**Glycine max GLYMA_20G019600 (Glycine cleavage system H protein)**

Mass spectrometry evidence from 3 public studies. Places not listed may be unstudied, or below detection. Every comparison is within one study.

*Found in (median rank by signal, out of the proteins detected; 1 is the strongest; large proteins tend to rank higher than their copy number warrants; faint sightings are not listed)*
* root — rank 920 of 5500 (1 study)
* radicle — rank 980 of 3100 (1 study)
* leaf — rank 2800 of 7200 (1 study)